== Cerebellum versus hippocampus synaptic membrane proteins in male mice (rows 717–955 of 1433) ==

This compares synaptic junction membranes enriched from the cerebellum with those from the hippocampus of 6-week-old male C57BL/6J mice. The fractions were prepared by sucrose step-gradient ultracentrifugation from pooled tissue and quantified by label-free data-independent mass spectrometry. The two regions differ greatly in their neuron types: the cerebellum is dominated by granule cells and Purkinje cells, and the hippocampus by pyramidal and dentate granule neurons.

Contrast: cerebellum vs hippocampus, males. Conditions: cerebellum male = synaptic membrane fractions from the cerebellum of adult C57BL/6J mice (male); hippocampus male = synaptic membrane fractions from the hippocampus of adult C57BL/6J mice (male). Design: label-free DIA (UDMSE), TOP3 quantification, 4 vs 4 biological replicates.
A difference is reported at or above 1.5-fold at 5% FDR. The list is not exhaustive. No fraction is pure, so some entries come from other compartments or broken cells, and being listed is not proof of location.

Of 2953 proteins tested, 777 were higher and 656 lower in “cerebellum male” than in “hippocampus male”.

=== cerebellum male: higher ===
Ndufa12 (NADH dehydrogenase [ubiquinone] 1 alpha subcomplex subunit 12): 2.3-fold, 4/4 agree; Sfpq (Splicing factor, proline- and glutamine-rich): 2.3-fold, 4/4 agree; Rhoc (Rho-related GTP-binding protein RhoC): 2.3-fold, 4/4 agree; Pgd (6-phosphogluconate dehydrogenase, decarboxylating): 2.3-fold, 4/4 agree; Adsl (Adenylosuccinate lyase): 2.3-fold, 4/4 agree; Rab33b (Ras-related protein Rab-33B): 2.3-fold, 4/4 agree; Iglon5 (IgLON family member 5): 2.3-fold, 4/4 agree; Ecpas (Proteasome adapter and scaffold protein ECM29): 2.3-fold, 4/4 agree; Itgam (Integrin alpha-M): 2.3-fold, 4/4 agree; Suclg2 (Succinate--CoA ligase [GDP-forming] subunit beta, mitochondrial): 2.3-fold, 4/4 agree; Sgta (Small glutamine-rich tetratricopeptide repeat-containing protein alpha): 2.3-fold, 4/4 agree; Rbm39 (RNA-binding protein 39): 2.3-fold, 4/4 agree; Rpsa (Small ribosomal subunit protein uS2): 2.3-fold, 4/4 agree; Arpc5l (Actin-related protein 2/3 complex subunit 5-like protein): 2.3-fold, 4/4 agree; H1-2 (Histone H1.2): 2.3-fold, 4/4 agree; Kcnd2 (A-type voltage-gated potassium channel KCND2): 2.3-fold, 4/4 agree; Jam2 (Junctional adhesion molecule B): 2.2-fold, 4/4 agree; Hadh (Hydroxyacyl-coenzyme A dehydrogenase, mitochondrial): 2.2-fold, 4/4 agree; Nucks1 (Nuclear ubiquitous casein and cyclin-dependent kinase substrate 1): 2.2-fold, 4/4 agree; Rasgrf2 (Ras-specific guanine nucleotide-releasing factor 2): 2.2-fold, 4/4 agree; Psma6 (Proteasome subunit alpha type-6): 2.2-fold, 4/4 agree; H3c2 (Histone H3.2): 2.2-fold, 4/4 agree; Diras2 (GTP-binding protein Di-Ras2): 2.2-fold, 4/4 agree; Ptpn11 (Tyrosine-protein phosphatase non-receptor type 11): 2.2-fold, 4/4 agree; Anp32b (Acidic leucine-rich nuclear phosphoprotein 32 family member B): 2.2-fold, 4/4 agree.
Hp1bp3 (Heterochromatin protein 1-binding protein 3): 2.2-fold, 4/4 agree; Eif3c (Eukaryotic translation initiation factor 3 subunit C): 2.2-fold, 4/4 agree; Gtf2i (General transcription factor II-I): 2.2-fold, 3/3 agree; Cttn (Src substrate cortactin): 2.2-fold, 4/4 agree; Ppif (Peptidyl-prolyl cis-trans isomerase F, mitochondrial): 2.2-fold, 4/4 agree; Aqp4 (Aquaporin-4): 2.2-fold, 4/4 agree; Fmnl2 (Formin-like protein 2): 2.2-fold, 4/4 agree; Map4k4 (Mitogen-activated protein kinase kinase kinase kinase 4): 2.2-fold, 4/4 agree; Aars1 (Alanine--tRNA ligase, cytoplasmic): 2.2-fold, 4/4 agree; Fhl1 (Four and a half LIM domains protein 1): 2.2-fold, 4/4 agree; Tceal5 (Transcription elongation factor A protein-like 5): 2.2-fold, 4/4 agree; Dnajc19 (Mitochondrial import inner membrane translocase subunit TIM14): 2.2-fold, 4/4 agree; Ruvbl1 (RuvB-like 1): 2.2-fold, 4/4 agree; Pygm (Glycogen phosphorylase, muscle form): 2.2-fold, 4/4 agree; Pgls (6-phosphogluconolactonase): 2.2-fold, 4/4 agree; Mrpl28 (Large ribosomal subunit protein bL28m): 2.2-fold, 3/3 agree; Hint2 (Adenosine 5'-monophosphoramidase HINT2): 2.2-fold, 4/4 agree; Ahcyl2 (Putative adenosylhomocysteinase 3): 2.2-fold, 4/4 agree; Apoo (MICOS complex subunit Mic26): 2.2-fold, 4/4 agree; Crk (Adapter molecule crk): 2.2-fold, 4/4 agree; Hnrnpa3 (Heterogeneous nuclear ribonucleoprotein A3): 2.2-fold, 4/4 agree; Erp29 (Endoplasmic reticulum resident protein 29): 2.2-fold, 4/4 agree; Mtss2 (Protein MTSS 2): 2.1-fold, 4/4 agree; Rpl18a (Large ribosomal subunit protein eL20): 2.1-fold, 4/4 agree; Prpf8 (Pre-mRNA-processing-splicing factor 8): 2.1-fold, 4/4 agree.
Actl6b (Actin-like protein 6B): 2.1-fold, 4/4 agree; Akap10 (A-kinase anchor protein 10, mitochondrial): 2.1-fold, 4/4 agree; Ptbp2 (Polypyrimidine tract-binding protein 2): 2.1-fold, 4/4 agree; Cope (Coatomer subunit epsilon): 2.1-fold, 4/4 agree; Cdc42bpa (Serine/threonine-protein kinase MRCK alpha): 2.1-fold, 4/4 agree; Cmpk1 (UMP-CMP kinase): 2.1-fold, 4/4 agree; Ndufb10 (NADH dehydrogenase [ubiquinone] 1 beta subcomplex subunit 10): 2.1-fold, 4/4 agree; Arhgap5 (Rho GTPase-activating protein 5): 2.1-fold, 4/4 agree; Tspan9 (Tetraspanin-9): 2.1-fold, 4/4 agree; Synj2 (Synaptojanin-2): 2.1-fold, 4/4 agree; Inpp4a (Inositol polyphosphate-4-phosphatase type I A): 2.1-fold, 4/4 agree; Anxa6 (Annexin A6): 2.1-fold, 4/4 agree; Ppp1r7 (Protein phosphatase 1 regulatory subunit 7): 2.1-fold, 4/4 agree; Gatad2b (Transcriptional repressor p66-beta): 2.1-fold, 4/4 agree; Ndufs4 (NADH dehydrogenase [ubiquinone] iron-sulfur protein 4, mitochondrial): 2.1-fold, 4/4 agree; Tdrkh (Tudor and KH domain-containing protein): 2.1-fold, 4/4 agree; Paics (Bifunctional phosphoribosylaminoimidazole carboxylase/phosphoribosylaminoimidazole succinocarboxamide synthetase): 2.1-fold, 4/4 agree; Psmb1 (Proteasome subunit beta type-1): 2.1-fold, 4/4 agree; Kiaa1671 (Uncharacterized protein KIAA1671): 2.1-fold, 4/4 agree; Yes1 (Tyrosine-protein kinase Yes): 2.1-fold, 4/4 agree; Hnrnpa2b1 (Heterogeneous nuclear ribonucleoproteins A2/B1): 2.1-fold, 4/4 agree; Apoa1 (Apolipoprotein A-I): 2.1-fold, 4/4 agree; Cfl1 (Cofilin-1): 2.1-fold, 4/4 agree; Psmd2 (26S proteasome non-ATPase regulatory subunit 2): 2.1-fold, 4/4 agree; Ptprn2 (Receptor-type tyrosine-protein phosphatase N2): 2.1-fold, 4/4 agree.
Cfap58 (Cilia- and flagella-associated protein 58): 2.1-fold, 4/4 agree; Gnb3 (Guanine nucleotide-binding protein G(I)/G(S)/G(T) subunit beta-3): 2.1-fold, 4/4 agree; Crkl (Crk-like protein): 2.1-fold, 4/4 agree; Snap23 (Synaptosomal-associated protein 23): 2.1-fold, 4/4 agree; Crot (Peroxisomal carnitine O-octanoyltransferase): 2.1-fold, 4/4 agree; Fam184b (Protein FAM184B): 2.1-fold, 4/4 agree; Dnajb2 (DnaJ homolog subfamily B member 2): 2.1-fold, 4/4 agree; Bphl (Serine hydrolase BPHL): 2.1-fold, 4/4 agree; Smarcc2 (SWI/SNF complex subunit SMARCC2): 2.1-fold, 4/4 agree; Enpp6 (Glycerophosphocholine cholinephosphodiesterase ENPP6): 2.1-fold, 4/4 agree; Smarca4 (SWI/SNF-related matrix-associated actin-dependent regulator of chromatin subfamily A member 4): 2.1-fold, 4/4 agree; Gstp1 (Glutathione S-transferase P 1): 2.1-fold, 4/4 agree; Ranbp1 (Ran-specific GTPase-activating protein): 2-fold, 4/4 agree; Pag1 (Phosphoprotein associated with glycosphingolipid-enriched microdomains 1): 2-fold, 4/4 agree; Psmc4 (26S proteasome regulatory subunit 6B): 2-fold, 4/4 agree; Snx2 (Sorting nexin-2): 2-fold, 4/4 agree; Fus (RNA-binding protein FUS): 2-fold, 4/4 agree; Psmb3 (Proteasome subunit beta type-3): 2-fold, 4/4 agree; Sema7a (Semaphorin-7A): 2-fold, 4/4 agree; Mrpl44 (Large ribosomal subunit protein mL44): 2-fold, 4/4 agree; Ptma (Prothymosin alpha): 2-fold, 4/4 agree; Acadl (Long-chain specific acyl-CoA dehydrogenase, mitochondrial): 2-fold, 4/4 agree; Ddah1 (N(G),N(G)-dimethylarginine dimethylaminohydrolase 1): 2-fold, 4/4 agree; Hspa4l (Heat shock 70 kDa protein 4L): 2-fold, 4/4 agree; Abhd16a (Phosphatidylserine lipase ABHD16A): 2-fold, 4/4 agree.
Mpst (3-mercaptopyruvate sulfurtransferase): 2-fold, 4/4 agree; Rap1a (Ras-related protein Rap-1A): 2-fold, 4/4 agree; Atp5pf (ATP synthase peripheral stalk subunit F6, mitochondrial): 2-fold, 4/4 agree; Atr (Serine/threonine-protein kinase ATR): 2-fold, 4/4 agree; Srsf3 (Serine/arginine-rich splicing factor 3): 2-fold, 4/4 agree; Uqcc2 (Ubiquinol-cytochrome c reductase complex assembly factor 2): 2-fold, 4/4 agree; Ralgapa1 (Ral GTPase-activating protein subunit alpha-1): 2-fold, 4/4 agree; Psma7 (Proteasome subunit alpha type-7): 2-fold, 4/4 agree; Cox6b1 (Cytochrome c oxidase subunit 6B1): 2-fold, 4/4 agree; Epdr1 (Mammalian ependymin-related protein 1): 2-fold, 4/4 agree; Acadm (Medium-chain specific acyl-CoA dehydrogenase, mitochondrial): 2-fold, 4/4 agree; Xpo1 (Exportin-1): 2-fold, 4/4 agree; Rims3 (Regulating synaptic membrane exocytosis protein 3): 2-fold, 4/4 agree; Actr10 (Actin-related protein 10): 2-fold, 4/4 agree; Acot11 (Acyl-coenzyme A thioesterase 11): 2-fold, 4/4 agree; Serpinh1 (Serpin H1): 2-fold, 4/4 agree; Actr1a (Alpha-centractin): 2-fold, 4/4 agree; Kcnip4 (Kv channel-interacting protein 4): 2-fold, 4/4 agree; H1-3 (Histone H1.3): 2-fold, 4/4 agree.

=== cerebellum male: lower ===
Maob (Amine oxidase [flavin-containing] B): 2.2-fold, 4/4 agree; Nisch (Nischarin): 2.2-fold, 4/4 agree; H2bc1 (Histone H2B type 1-A): 2.2-fold, 4/4 agree; Nipsnap3b (Protein NipSnap homolog 3B): 2.2-fold, 4/4 agree; Lrp1b (Low-density lipoprotein receptor-related protein 1B): 2.2-fold, 4/4 agree; Faim2 (Protein lifeguard 2): 2.2-fold, 4/4 agree; Cpt1c (Palmitoyl thioesterase CPT1C): 2.2-fold, 4/4 agree; Slc4a7 (Sodium bicarbonate cotransporter 3): 2.2-fold, 4/4 agree; Ubr4 (E3 ubiquitin-protein ligase UBR4): 2.2-fold, 4/4 agree; Cacng8 (Voltage-dependent calcium channel gamma-8 subunit): 2.2-fold, 4/4 agree; Adcy5 (Adenylate cyclase type 5): 2.2-fold, 4/4 agree; Rtn3 (Reticulon-3): 2.2-fold, 4/4 agree; Strn4 (Striatin-4): 2.2-fold, 4/4 agree; Clu (Clusterin): 2.2-fold, 4/4 agree; Snca (Alpha-synuclein): 2.2-fold, 4/4 agree; Fech (Ferrochelatase, mitochondrial): 2.2-fold, 4/4 agree; Naip5 (Baculoviral IAP repeat-containing protein 1e): 2.2-fold, 4/4 agree; Sipa1l3 (Signal-induced proliferation-associated 1-like protein 3): 2.2-fold, 4/4 agree; Prkaca (cAMP-dependent protein kinase catalytic subunit alpha): 2.2-fold, 4/4 agree.
Nlgn3 (Neuroligin-3): 2.2-fold, 4/4 agree; Adgrl3 (Adhesion G protein-coupled receptor L3): 2.2-fold, 4/4 agree; Igsf9b (Protein turtle homolog B): 2.2-fold, 4/4 agree; Nucb2 (Nucleobindin-2): 2.2-fold, 4/4 agree; Exd2 (Exonuclease 3'-5' domain-containing protein 2): 2.2-fold, 4/4 agree; Hmcn1 (Hemicentin-1): 2.1-fold, 4/4 agree; Myadm (Myeloid-associated differentiation marker): 2.1-fold, 4/4 agree; Sorcs2 (VPS10 domain-containing receptor SorCS2): 2.1-fold, 4/4 agree; Rras2 (Ras-related protein R-Ras2): 2.1-fold, 4/4 agree; Nln (Neurolysin, mitochondrial): 2.1-fold, 4/4 agree; Hspa2 (Heat shock-related 70 kDa protein 2): 2.1-fold, 4/4 agree; Stim2 (Stromal interaction molecule 2): 2.1-fold, 4/4 agree; Basp1 (Brain acid soluble protein 1): 2.1-fold, 4/4 agree; Slmap (Sarcolemmal membrane-associated protein): 2.1-fold, 4/4 agree; Atp2b1 (Plasma membrane calcium-transporting ATPase 1): 2.1-fold, 4/4 agree; Srcin1 (SRC kinase signaling inhibitor 1): 2.1-fold, 4/4 agree; Vps13b (Intermembrane lipid transfer protein VPS13B): 2.1-fold, 4/4 agree; Aldh1b1 (Aldehyde dehydrogenase X, mitochondrial): 2.1-fold, 4/4 agree; Nlrx1 (NLR family member X1): 2.1-fold, 4/4 agree.
Mtch1 (Mitochondrial carrier homolog 1): 2.1-fold, 4/4 agree; Ttyh3 (Protein tweety homolog 3): 2.1-fold, 4/4 agree; Timm29 (Mitochondrial import inner membrane translocase subunit Tim29): 2.1-fold, 4/4 agree; Tex2 (Testis-expressed protein 2): 2.1-fold, 4/4 agree; Lrriq1 (Leucine-rich repeat- and IQ domain-containing protein 1): 2.1-fold, 4/4 agree; Cnksr2 (Connector enhancer of kinase suppressor of ras 2): 2.1-fold, 4/4 agree; Dop1a (Protein DOP1A): 2.1-fold, 4/4 agree; Pde10a (cAMP and cAMP-inhibited cGMP 3',5'-cyclic phosphodiesterase 10A): 2.1-fold, 4/4 agree; Slc25a1 (Tricarboxylate transport protein, mitochondrial): 2.1-fold, 4/4 agree; Adcy6 (Adenylate cyclase type 6): 2.1-fold, 3/3 agree; Tubb5 (Tubulin beta-5 chain): 2.1-fold, 4/4 agree; Iqsec1 (IQ motif and SEC7 domain-containing protein 1): 2.1-fold, 4/4 agree; Col6a5 (Collagen alpha-5(VI) chain): 2.1-fold, 4/4 agree; Col6a6 (Collagen alpha-6(VI) chain): 2.1-fold, 4/4 agree; Tnrc18 (Trinucleotide repeat-containing gene 18 protein): 2.1-fold, 4/4 agree; Nsdhl (Sterol-4-alpha-carboxylate 3-dehydrogenase, decarboxylating): 2.1-fold, 4/4 agree; Lrrc8b (Volume-regulated anion channel subunit LRRC8B): 2.1-fold, 4/4 agree; Spag9 (C-Jun-amino-terminal kinase-interacting protein 4): 2-fold, 4/4 agree; Map6d1 (MAP6 domain-containing protein 1): 2-fold, 4/4 agree.
Fam171a2 (Protein FAM171A2): 2-fold, 4/4 agree; Afdn (Afadin): 2-fold, 4/4 agree; Camsap1 (Calmodulin-regulated spectrin-associated protein 1): 2-fold, 4/4 agree; Ccdc88c (Protein Daple): 2-fold, 4/4 agree; Sorbs1 (Sorbin and SH3 domain-containing protein 1): 2-fold, 4/4 agree; Slc8a1 (Sodium/calcium exchanger 1): 2-fold, 4/4 agree; Ncdn (Neurochondrin): 2-fold, 4/4 agree; Sort1 (Sortilin): 2-fold, 4/4 agree; Apba2 (Amyloid-beta A4 precursor protein-binding family A member 2): 2-fold, 4/4 agree; Ppp1ca (Serine/threonine-protein phosphatase PP1-alpha catalytic subunit): 2-fold, 4/4 agree; Snph (Syntaphilin): 2-fold, 4/4 agree; Bcr (Breakpoint cluster region protein): 2-fold, 4/4 agree; Elmo2 (Engulfment and cell motility protein 2): 2-fold, 4/4 agree; Tmod1 (Tropomodulin-1): 2-fold, 4/4 agree; Scn8a (Sodium channel protein type 8 subunit alpha): 2-fold, 4/4 agree; Timm44 (Mitochondrial import inner membrane translocase subunit TIM44): 2-fold, 4/4 agree; Strn (Striatin): 2-fold, 4/4 agree; Uso1 (General vesicular transport factor p115): 2-fold, 4/4 agree; Dhrs7 (Dehydrogenase/reductase SDR family member 7): 2-fold, 4/4 agree.
Spcs2 (Signal peptidase complex subunit 2): 2-fold, 4/4 agree; Tbc1d10b (TBC1 domain family member 10B): 2-fold, 4/4 agree; Pde4dip (Myomegalin): 2-fold, 4/4 agree; Asap1 (Arf-GAP with SH3 domain, ANK repeat and PH domain-containing protein 1): 2-fold, 4/4 agree; Actn4 (Alpha-actinin-4): 2-fold, 4/4 agree; Tfrc (Transferrin receptor protein 1): 2-fold, 4/4 agree; Cst3 (Cystatin-C): 2-fold, 4/4 agree; Slc7a14 (Solute carrier family 7 member 14): 2-fold, 4/4 agree; Magi3 (Membrane-associated guanylate kinase, WW and PDZ domain-containing protein 3): 2-fold, 4/4 agree; Bcl9l (B-cell CLL/lymphoma 9-like protein): 2-fold, 4/4 agree; Septin5 (Septin-5): 1.9-fold, 4/4 agree; Tagln2 (Transgelin-2): 1.9-fold, 4/4 agree; Opa3 (Optic atrophy 3 protein homolog): 1.9-fold, 4/4 agree; Mvb12b (Multivesicular body subunit 12B): 1.9-fold, 4/4 agree; Ankrd11 (Ankyrin repeat domain-containing protein 11): 1.9-fold, 4/4 agree; Arl15 (ADP-ribosylation factor-like protein 15): 1.9-fold, 4/4 agree; Plcl1 (Inactive phospholipase C-like protein 1): 1.9-fold, 4/4 agree; Add2 (Beta-adducin): 1.9-fold, 4/4 agree; Slc17a6 (Vesicular glutamate transporter 2): 1.9-fold, 4/4 agree.
Strip1 (Striatin-interacting protein 1): 1.9-fold, 4/4 agree; Syt1 (Synaptotagmin-1): 1.9-fold, 4/4 agree; Ndel1 (Nuclear distribution protein nudE-like 1): 1.9-fold, 4/4 agree; Gabrb3 (Gamma-aminobutyric acid receptor subunit beta-3): 1.9-fold, 4/4 agree; Impact (Protein IMPACT): 1.9-fold, 4/4 agree; Cpne5 (Copine-5): 1.9-fold, 4/4 agree; Nrxn1 (Neurexin-1): 1.9-fold, 4/4 agree; Cmtr1 (Cap-specific mRNA (nucleoside-2'-O-)-methyltransferase 1): 1.9-fold, 4/4 agree; Uaca (Uveal autoantigen with coiled-coil domains and ankyrin repeats): 1.9-fold, 4/4 agree; Grpel1 (GrpE protein homolog 1, mitochondrial): 1.9-fold, 4/4 agree; Sik3 (Serine/threonine-protein kinase SIK3): 1.9-fold, 4/4 agree; Pak2 (Serine/threonine-protein kinase PAK 2): 1.9-fold, 4/4 agree; Camsap3 (Calmodulin-regulated spectrin-associated protein 3): 1.9-fold, 4/4 agree; Trappc9 (Trafficking protein particle complex subunit 9): 1.9-fold, 4/4 agree; Prnp (Major prion protein): 1.9-fold, 4/4 agree; Hcn1 (Potassium/sodium hyperpolarization-activated cyclic nucleotide-gated channel 1): 1.9-fold, 4/4 agree; Thnsl1 (Threonine synthase-like 1): 1.9-fold, 4/4 agree; Sfxn1 (Sideroflexin-1): 1.9-fold, 4/4 agree; Gucy1b1 (Guanylate cyclase soluble subunit beta-1): 1.9-fold, 4/4 agree.
Ncald (Neurocalcin-delta): 1.9-fold, 4/4 agree; Ppp1r9b (Neurabin-2): 1.9-fold, 4/4 agree; Tubb2a (Tubulin beta-2A chain): 1.9-fold, 4/4 agree; Dhrs7b (Dehydrogenase/reductase SDR family member 7B): 1.9-fold, 4/4 agree; Shank2 (SH3 and multiple ankyrin repeat domains protein 2): 1.9-fold, 4/4 agree; Camk2b (Calcium/calmodulin-dependent protein kinase type II subunit beta): 1.8-fold, 4/4 agree.